**Arabidopsis thaliana APA3, Aspartic proteinase A3**

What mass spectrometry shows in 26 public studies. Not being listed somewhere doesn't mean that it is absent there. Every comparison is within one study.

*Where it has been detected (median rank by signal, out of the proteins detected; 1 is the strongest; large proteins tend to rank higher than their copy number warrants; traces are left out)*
  seed; no. 120 of 4400 (2 studies, 110 to 130)
  dry seed; no. 190 of 2800 (1 study)
  mature pollen; no. 1200 of 3700 (1 study)
  seedling; no. 1500 of 4400 (10 studies, middle half 460 to 2400)
  root; no. 2200 of 6600 (5 studies, 790 to 3000)
  shoot; no. 2800 of 6100 (2 studies, 2500 to 3000)
  whole plant; no. 5800 of 10000 (1 study)

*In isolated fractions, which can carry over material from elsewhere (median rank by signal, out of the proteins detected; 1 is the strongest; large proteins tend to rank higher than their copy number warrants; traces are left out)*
  seed, monosomes; no. 150 of 6300 (1 study)
  seed, polysomes; no. 170 of 5300 (1 study)
  root, plasma membrane; no. 910 of 4800 (1 study)

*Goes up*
  8-day-old dark-grown seedlings of Arabidopsis thaliana | lon1-1 mutant vs wild type Col-0 | 2.8x (n=3)
  shoots of 15-day-old Arabidopsis thaliana seedlings | ctu2 mutant vs wild type | 1.5x (n=6)
  Arabidopsis thaliana plants | nitrogen starvation vs control with nitrogen, in atg5 knockout | 4.1x (n=4)
  Arabidopsis thaliana plants | nitrogen starvation vs control with nitrogen, in atg7 knockout | 5.2x (n=4)
  Arabidopsis thaliana plants | nitrogen starvation vs control with nitrogen, in atg8 nine-gene mutant | 3.9x (n=4)

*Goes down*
  roots of 11-day-old Arabidopsis thaliana seedlings | 10 mM KNO3 vs 1 mM KNO3, in Col-0 wild type | 1.6x (n=4)
  whole seedlings of Arabidopsis thaliana Col-0 grown 3 days in the dark | 24 h white light vs 0 h (etiolated) | 1.6x (n=3)
  whole seedlings of Arabidopsis thaliana Col-0 grown 3 days in the dark | 48 h white light vs 0 h (etiolated) | 1.8x (n=3)
  whole seedlings of Arabidopsis thaliana Col-0 grown 3 days in the dark | 72 h white light vs 0 h (etiolated) | 3x (n=3)
  whole seedlings of Arabidopsis thaliana Col-0 grown 3 days in the dark | 96 h white light vs 0 h (etiolated) | 4.8x (n=3)
  3-day-old Arabidopsis thaliana seedlings | heterozygous uS10c deletion vs wild type | 1.6x (n=3)

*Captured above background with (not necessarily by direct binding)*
  streptavidin pull-downs from 10-day-old Arabidopsis thaliana seedlings | ACINUSΔRSB-TurboID vs TurboID-YFP control | quantified only in ACINUS ΔRSB-TurboID (n=3)